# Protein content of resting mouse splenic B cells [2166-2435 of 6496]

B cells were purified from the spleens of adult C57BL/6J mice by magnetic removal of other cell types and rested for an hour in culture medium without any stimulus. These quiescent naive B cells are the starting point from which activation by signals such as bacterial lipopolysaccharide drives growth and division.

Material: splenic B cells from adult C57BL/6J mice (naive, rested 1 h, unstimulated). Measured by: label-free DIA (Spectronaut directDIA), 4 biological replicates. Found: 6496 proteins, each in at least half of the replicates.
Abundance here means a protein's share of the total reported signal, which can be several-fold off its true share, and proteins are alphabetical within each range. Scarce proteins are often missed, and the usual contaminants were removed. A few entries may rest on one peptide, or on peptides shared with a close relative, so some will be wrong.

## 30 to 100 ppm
Aak1, AP2-associated protein kinase 1 [Q3UHJ0]
Acap2, Arf-GAP with coiled-coil, ANK repeat and PH domain-containing protein 2 [Q6ZQK5]
Acbd3, Golgi resident protein GCP60 [Q8BMP6]
Acp1, Low molecular weight phosphotyrosine protein phosphatase [Q9D358]
Acp6, Lysophosphatidic acid phosphatase type 6 [Q8BP40]
Acsl1, Long-chain-fatty-acid--CoA ligase 1 [P41216]
Acyp1, Acylphosphatase-1 [P56376]
Adgre5, Adhesion G protein-coupled receptor E5 [Q9Z0M6]
Akap9, A-kinase anchor protein 9 [Q70FJ1]
Akna, Microtubule organization protein AKNA [Q80VW7]
Alad, Delta-aminolevulinic acid dehydratase [P10518]
Alg2, Alpha-1,3/1,6-mannosyltransferase ALG2 [Q9DBE8]
Anapc1, Anaphase-promoting complex subunit 1 [P53995]
Ankrd13a, Ankyrin repeat domain-containing protein 13A [Q80UP5]
Apip, Methylthioribulose-1-phosphate dehydratase [Q9WVQ5]
Arhgap27, Rho GTPase-activating protein 27 [A2AB59]
Arid4a, AT-rich interactive domain-containing protein 4A [F8VPQ2]
Arih1, E3 ubiquitin-protein ligase ARIH1 [Q9Z1K5]
Armt1, Damage-control phosphatase ARMT1 [A6H630]
Aspscr1, Tether containing UBX domain for GLUT4 [Q8VBT9]
Atad2, ATPase family AAA domain-containing protein 2 [Q8CDM1]
Atp2b1, Plasma membrane calcium-transporting ATPase 1 [G5E829]
Atp6v1e1, V-type proton ATPase subunit E 1 [P50518]
Atp6v1h, V-type proton ATPase subunit H [Q8BVE3]
Atp8a1, Phospholipid-transporting ATPase IA [P70704]
B4galnt1, Beta-1,4 N-acetylgalactosaminyltransferase 1 [Q09200]
Bax, Apoptosis regulator BAX [Q07813]
Bcl11a, BCL11 transcription factor A [Q9QYE3]
Becn1, Beclin-1 [O88597]
Btf3, Transcription factor BTF3 [Q64152]
Calm1/Calm2/Calm3, Calmodulin-1 [P0DP26]
Casp6, Caspase-6 [O08738]
Cbl, E3 ubiquitin-protein ligase CBL [P22682]
Ccdc124, Coiled-coil domain-containing protein 124 [Q9D8X2]
Ccdc134, Coiled-coil domain-containing protein 134 [Q8C7V8]
Ccdc50, Coiled-coil domain-containing protein 50 [Q810U5]
Cdk2, Cyclin-dependent kinase 2 [P97377]
Cds2, Phosphatidate cytidylyltransferase 2 [Q99L43]
Cenpc, Centromere protein C [P49452]
Cirbp, Cold-inducible RNA-binding protein [P60824]
Clasp1, CLIP-associating protein 1 [Q80TV8]
Clp1, Polyribonucleotide 5'-hydroxyl-kinase Clp1 [Q99LI9]
Cmah, Cytidine monophosphate-N-acetylneuraminic acid hydroxylase [Q61419]
Cnot2, CCR4-NOT transcription complex subunit 2 [Q8C5L3]
Cnpy3, Protein canopy homolog 3 [Q9DAU1]
Cpox, Oxygen-dependent coproporphyrinogen-III oxidase, mitochondrial [P36552]
Csnk2a2, Casein kinase II subunit alpha' [O54833]
Csnk2b, Casein kinase II subunit beta [P67871]
Cul2, Cullin-2 [Q9D4H8]
Dcaf7, DDB1- and CUL4-associated factor 7 [P61963]
Ddx10, Probable ATP-dependent RNA helicase DDX10 [Q80Y44]
Ddx50, ATP-dependent RNA helicase DDX50 [Q99MJ9]
Ddx52, Probable ATP-dependent RNA helicase DDX52 [Q8K301]
Ddx56, Probable ATP-dependent RNA helicase DDX56 [Q9D0R4]
Derl1, Derlin-1 [Q99J56]
Dgkz, Diacylglycerol kinase zeta [Q80UP3]
Dguok, Deoxyguanosine kinase, mitochondrial [Q9QX60]
Dhfr, Dihydrofolate reductase [P00375]
Dhrs1, Dehydrogenase/reductase SDR family member 1 [Q99L04]
Dis3l2, DIS3-like exonuclease 2 [Q8CI75]
Dnaja3, DnaJ homolog subfamily A member 3, mitochondrial [Q99M87]
Dnajc3, DnaJ homolog subfamily C member 3 [Q91YW3]
Dpp9, Dipeptidyl peptidase 9 [Q8BVG4]
Dtx3l, E3 ubiquitin-protein ligase DTX3L [Q3UIR3]
Dyrk1a, Dual specificity tyrosine-phosphorylation-regulated kinase 1A [Q61214]
Ehd2, EH domain-containing protein 2 [Q8BH64]
Eif4e, Eukaryotic translation initiation factor 4E [P63073]
Elf1, ETS-related transcription factor Elf-1 [Q60775]
Eloa, Elongin-A [Q8CB77]
Elp3, Elongator complex protein 3 [Q9CZX0]
Eml2, Echinoderm microtubule-associated protein-like 2 [Q7TNG5]
Ensa, Alpha-endosulfine [P60840]
Eny2, Transcription and mRNA export factor ENY2 [Q9JIX0]
Faf1, FAS-associated factor 1 [P54731]
Fam3c, Protein FAM3C [Q91VU0]
Fcgr2, Low affinity immunoglobulin gamma Fc region receptor II [P08101]
Fgd3, FYVE, RhoGEF and PH domain-containing protein 3 [O88842]
Filip1l, Filamin A-interacting protein 1-like [Q6P6L0]
Fkbp8, Peptidyl-prolyl cis-trans isomerase FKBP8 [O35465]
Foxk1, Forkhead box protein K1 [P42128]
Fyn, Tyrosine-protein kinase Fyn [P39688]
G3bp2, Ras GTPase-activating protein-binding protein 2 [P97379]
Gbp6, Guanylate-binding protein 6 [A0A0G2JDV3]
Gemin5, Gem-associated protein 5 [Q8BX17]
Gigyf2, GRB10-interacting GYF protein 2 [Q6Y7W8]
Gimap5, GTPase IMAP family member 5 [Q8BWF2]
Gltp, Glycolipid transfer protein [Q9JL62]
Gm2a, Ganglioside GM2 activator [Q60648]
Gnb1, Guanine nucleotide-binding protein G(I)/G(S)/G(T) subunit beta-1 [P62874]
Gns, N-acetylglucosamine-6-sulfatase [Q8BFR4]
Gpkow, G-patch domain and KOW motifs-containing protein [Q56A08]
Gspt1, Eukaryotic peptide chain release factor GTP-binding subunit ERF3A [Q8R050]
H2-DMa, Class II histocompatibility antigen, M alpha chain [P28078]
H3-5/H3-3a, Histone H3.3C [P02301]
Hacd3, Very-long-chain (3R)-3-hydroxyacyl-CoA dehydratase 3 [Q8K2C9]
Hck, Tyrosine-protein kinase HCK [P08103]
Hdac2, Histone deacetylase 2 [P70288]
Hibadh, 3-hydroxyisobutyrate dehydrogenase, mitochondrial [Q99L13]
Hnrnph3, D3Heterogeneous nuclear ribonucleoprotein H3 [D3YWT1]
Hsdl2, Hydroxysteroid dehydrogenase-like protein 2 [Q2TPA8]
Hspa4l, Heat shock 70 kDa protein 4L [P48722]
Ifi35, Interferon-induced 35 kDa protein homolog [Q9D8C4]
Igbp1, Immunoglobulin-binding protein 1 [Q61249]
Igf2r, Cation-independent mannose-6-phosphate receptor [Q07113]
Igtp, Immunity-related GTPase family M protein 3 [Q9DCE9]
Ilvbl, 2-hydroxyacyl-CoA lyase 2 [Q8BU33]
Ints11, Integrator complex subunit 11 [Q9CWS4]
Ints9, Integrator complex subunit 9 [Q8K114]
Ipo4, Importin-4 [Q8VI75]
Iqsec1, IQ motif and SEC7 domain-containing protein 1 [Q8R0S2]
Irf3, Interferon regulatory factor 3 [P70671]
Irf5, Interferon regulatory factor 5 [P56477]
Itgb7, Integrin beta-7 [P26011]
Kcnab2, Voltage-gated potassium channel subunit beta-2 [P62482]
Kmt2a, Histone-lysine N-methyltransferase 2A [P55200]
Kri1, Protein KRI1 homolog [Q8VDQ9]
Kti12, Protein KTI12 homolog [Q9D1R2]
Ldah, Lipid droplet-associated hydrolase [Q8BVA5]
Lims1, LIM and senescent cell antigen-like-containing domain protein 1 [Q99JW4]
Lrch3, DISP complex protein LRCH3 [Q8BVU0]
Lrrc40, Leucine-rich repeat-containing protein 40 [Q9CRC8]
Lsm14a, Protein LSM14 homolog A [Q8K2F8]
Ly9, T-lymphocyte surface antigen Ly-9 [Q01965]
Magt1, Dolichyl-diphosphooligosaccharide--protein glycosyltransferase subunit MAGT1 [Q9CQY5]
Map1s, Microtubule-associated protein 1S [Q8C052]
Map2k2, Dual specificity mitogen-activated protein kinase kinase 2 [Q63932]
Map2k3, Dual specificity mitogen-activated protein kinase kinase 3 [O09110]
Map3k5, Mitogen-activated protein kinase kinase kinase 5 [O35099]
Mapk3, Mitogen-activated protein kinase 3 [Q63844]
Mcts1, Malignant T-cell-amplified sequence 1 [Q9DB27]
Med1, Mediator of RNA polymerase II transcription subunit 1 [Q925J9]
Med14, Mediator of RNA polymerase II transcription subunit 14 [A2ABV5]
Men1, Menin [O88559]
Mia2, Melanoma inhibitory activity protein 2 [Q91ZV0]
Mios, GATOR2 complex protein MIOS [Q8VE19]
Mon2, Protein MON2 homolog [Q80TL7]
Mpp1, 55 kDa erythrocyte membrane protein [P70290]
Mpst, 3-mercaptopyruvate sulfurtransferase [Q99J99]
Mrpl39, Large ribosomal subunit protein mL39 [Q9JKF7]
Mrps22, Small ribosomal subunit protein mS22 [Q9CXW2]
Mthfs, 5-formyltetrahydrofolate cyclo-ligase [Q9D110]
Mzb1, Marginal zone B- and B1-cell-specific protein [Q9D8I1]
Naa50, N-alpha-acetyltransferase 50 [Q6PGB6]
Nat2, Arylamine N-acetyltransferase 2 [P50295]
Ncbp2, Nuclear cap-binding protein subunit 2 [Q9CQ49]
Ncor2, Nuclear receptor corepressor 2 [Q9WU42]
Ncstn, Nicastrin [P57716]
Ndufa7, NADH dehydrogenase [ubiquinone] 1 alpha subcomplex subunit 7 [Q9Z1P6]
Nelfa, Negative elongation factor A [Q8BG30]
Nfatc2ip, NFATC2-interacting protein [O09130]
Nit2, Omega-amidase NIT2 [Q9JHW2]
Nln, Neurolysin, mitochondrial [Q91YP2]
Nmral1, NmrA-like family domain-containing protein 1 [Q8K2T1]
Noc2l, Nucleolar complex protein 2 homolog [Q9WV70]
Nol10, Nucleolar protein 10 [Q5RJG1]
Nol8, Nucleolar protein 8 [Q3UHX0]
Nosip, Nitric oxide synthase-interacting protein [Q9D6T0]
Nr2c2, Nuclear receptor subfamily 2 group C member 2 [P49117]
Nras, GTPase NRas [P08556]
Nrbp1, Nuclear receptor-binding protein [Q99J45]
Nrf1, Nuclear respiratory factor 1 [Q9WU00]
Nsmce3, Non-structural maintenance of chromosomes element 3 homolog [Q9CPR8]
Nudcd1, NudC domain-containing protein 1 [Q6PIP5]
Nudt16, U8 snoRNA-decapping enzyme [Q6P3D0]
Nup58, Nucleoporin p58/p45 [Q8R332]
Ogfr, Opioid growth factor receptor [Q99PG2]
Papss1, Bifunctional 3'-phosphoadenosine 5'-phosphosulfate synthase 1 [Q60967]
Pcid2, PCI domain-containing protein 2 [Q8BFV2]
Pdap1, 28 kDa heat- and acid-stable phosphoprotein [Q3UHX2]
Pde12, 2',5'-phosphodiesterase 12 [Q3TIU4]
Pdhx, Pyruvate dehydrogenase protein X component, mitochondrial [Q8BKZ9]
Pepd, Xaa-Pro dipeptidase [Q11136]
Pgm3, Phosphoacetylglucosamine mutase [Q9CYR6]
Pgrmc2, Membrane-associated progesterone receptor component 2 [Q80UU9]
Pigs, GPI-anchor transamidase component PIGS [Q6PD26]
Pik3cd, Phosphatidylinositol 4,5-bisphosphate 3-kinase catalytic subunit delta isoform [O35904]
Pik3cg, Phosphatidylinositol 4,5-bisphosphate 3-kinase catalytic subunit gamma isoform [Q9JHG7]
Pip4k2a, Phosphatidylinositol 5-phosphate 4-kinase type-2 alpha [O70172]
Pitpnb, Phosphatidylinositol transfer protein beta isoform [P53811]
Plcl2, Inactive phospholipase C-like protein 2 [Q8K394]
Ppig, Peptidyl-prolyl cis-trans isomerase G [A2AR02]
Ppil2, RING-type E3 ubiquitin-protein ligase PPIL2 [Q9D787]
Ppm1a, Protein phosphatase 1A [P49443]
Ppox, Protoporphyrinogen oxidase [P51175]
Ppp2r5d, Q7Serine/threonine-protein phosphatase 2A 56 kDa regulatory subunit [Q7TNL5]
Prkaa1, 5'-AMP-activated protein kinase catalytic subunit alpha-1 [Q5EG47]
Prkag1, 5'-AMP-activated protein kinase subunit gamma-1 [O54950]
Prpsap1, Phosphoribosyl pyrophosphate synthase-associated protein 1 [Q9D0M1]
Prr14, Proline-rich protein 14 [Q7TPN9]
Ptgr1, Prostaglandin reductase 1 [Q91YR9]
Ptk2, Focal adhesion kinase 1 [P34152]
Ptpn2, Tyrosine-protein phosphatase non-receptor type 2 [Q06180]
Ptpn23, Tyrosine-protein phosphatase non-receptor type 23 [Q6PB44]
Ptprj, Receptor-type tyrosine-protein phosphatase eta [Q64455]
Pwp1, Periodic tryptophan protein 1 homolog [Q99LL5]
Qrich1, Transcriptional regulator QRICH1 [Q3UA37]
Rapgef1, A0A5F8Rap guanine nucleotide exchange factor (GEF) 1 [A0A5F8MPI9]
Rapgef6, B2Rap guanine nucleotide exchange factor (GEF) 6 [B2RUJ6]
Rbm19, Probable RNA-binding protein 19 [Q8R3C6]
Rbm34, RNA-binding protein 34 [Q8C5L7]
Rcl1, RNA 3'-terminal phosphate cyclase-like protein [Q9JJT0]
Rcor1, REST corepressor 1 [Q8CFE3]
Recql, ATP-dependent DNA helicase Q1 [Q9Z129]
Rer1, Protein RER1 [Q9CQU3]
Rheb, GTP-binding protein Rheb [Q921J2]
Rin3, Ras and Rab interactor 3 [P59729]
Rnf114, E3 ubiquitin-protein ligase RNF114 [Q9ET26]
Rpl37, Large ribosomal subunit protein eL37 [Q9D823]
Rpp30, Ribonuclease P protein subunit p30 [O88796]
Rps19bp1, Active regulator of SIRT1 [Q8C6B9]
Rps6ka4, Ribosomal protein S6 kinase alpha-4 [Q9Z2B9]
Rras, Ras-related protein R-Ras [P10833]
Rsbn1l, D3Z0Round spermatid basic protein 1-like [D3Z0K6]
Satb1, DNA-binding protein SATB1 [Q60611]
Scamp3, Secretory carrier-associated membrane protein 3 [O35609]
Scyl1, N-terminal kinase-like protein [Q9EQC5]
Sec13, Protein SEC13 homolog [Q9D1M0]
Setx, Probable helicase senataxin [A2AKX3]
Sfswap, Splicing factor, suppressor of white-apricot homolog [Q3USH5]
Skic3, Superkiller complex protein 3 [F8VPK0]
Slc12a6, Solute carrier family 12 member 6 [Q924N4]
Slk, STE20-like serine/threonine-protein kinase [O54988]
Smarcal1, SWI/SNF-related matrix-associated actin-dependent regulator of chromatin subfamily A-like protein 1 [Q8BJL0]
Smpd4, Sphingomyelin phosphodiesterase 4 [Q6ZPR5]
Spen, Msx2-interacting protein [Q62504]
Spin1, Spindlin-1 [Q61142]
Stat2, Signal transducer and activator of transcription 2 [Q9WVL2]
Strn3, Striatin-3 [Q9ERG2]
Sugp1, SURP and G-patch domain-containing protein 1 [Q8CH02]
Syf2, Pre-mRNA-splicing factor SYF2 [Q9D198]
Taf4, A0A2I3TATA-box binding protein associated factor 4 [A0A2I3BPN6]
Tapbpl, Tapasin-related protein [Q8VD31]
Tars2, Threonine--tRNA ligase, mitochondrial [Q3UQ84]
Tbc1d5, TBC1 domain family member 5 [Q80XQ2]
Tbcb, Tubulin-folding cofactor B [Q9D1E6]
Tbrg4, FAST kinase domain-containing protein 4 [Q91YM4]
Tcirg1, Q91V-type proton ATPase subunit a [Q91W06]
Tfeb, Transcription factor EB [Q9R210]
Thoc6, THO complex subunit 6 homolog [Q5U4D9]
Tial1, Nucleolysin TIAR [P70318]
Tm9sf3, Transmembrane 9 superfamily member 3 [Q9ET30]
Tmsb4x, Thymosin beta-4 [P20065]
Tnpo3, Transportin-3 [Q6P2B1]
Toe1, Target of EGR1 protein 1 [Q9D2E2]
Traf5, TNF receptor-associated factor 5 [P70191]
Trappc11, Trafficking protein particle complex subunit 11 [B2RXC1]
Trmt10c, tRNA methyltransferase 10 homolog C [Q3UFY8]
Trmt1l, tRNA (guanine(27)-N(2))-dimethyltransferase [A2RSY6]
Trmt2a, tRNA (uracil-5-)-methyltransferase homolog A [Q8BNV1]
Trmt6, tRNA (adenine(58)-N(1))-methyltransferase non-catalytic subunit TRM6 [Q8CE96]
Ttll12, Tubulin--tyrosine ligase-like protein 12 [Q3UDE2]
Ube4b, Ubiquitin conjugation factor E4 B [Q9ES00]
Uck1, Uridine-cytidine kinase 1 [P52623]
Uckl1, Uridine-cytidine kinase-like 1 [Q91YL3]
Unc13d, Protein unc-13 homolog D [B2RUP2]
Unc45a, Protein unc-45 homolog A [Q99KD5]
Urb2, E9Q7URB2 ribosome biogenesis 2 homolog (S. cerevisiae) [E9Q7L1]
Vps13a, Intermembrane lipid transfer protein VPS13A [Q5H8C4]
Vps16, Vacuolar protein sorting-associated protein 16 homolog [Q920Q4]
Vps41, Vacuolar protein sorting-associated protein 41 homolog [Q5KU39]
Vta1, Vacuolar protein sorting-associated protein VTA1 homolog [Q9CR26]
Wdr26, WD repeat-containing protein 26 [Q8C6G8]
Wdr70, WD repeat-containing protein 70 [Q3TWF6]
Wtap, Pre-mRNA-splicing regulator WTAP [Q9ER69]
Zc3h13, Zinc finger CCCH domain-containing protein 13 [E9Q784]
Zc3hc1, Zinc finger C3HC-type protein 1 [Q80YV2]
Zcchc8, Zinc finger CCHC domain-containing protein 8 [Q9CYA6]
Zmym2, Zinc finger MYM-type protein 2 [Q9CU65]
Znf592, Zinc finger protein 592 [Q8BHZ4]
Zzef1, Zinc finger ZZ-type and EF-hand domain-containing protein 1 [Q5SSH7]